**SNX1 (Sorting nexin 1), Chlorocebus sabaeus**

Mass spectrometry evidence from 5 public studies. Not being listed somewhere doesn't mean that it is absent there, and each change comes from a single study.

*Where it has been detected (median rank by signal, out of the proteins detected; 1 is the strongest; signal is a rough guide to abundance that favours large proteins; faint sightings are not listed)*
Vero E6 cells (Chlorocebus sabaeus with Severe acute respiratory syndrome coronavirus 2): rank 1100 of 4300 (4 studies, 780 to 3100)
COS-7 cells: rank 1500 of 7900 (1 study)
Vero E6 cells: rank 1900 of 5100 (2 studies, 640 to 3100)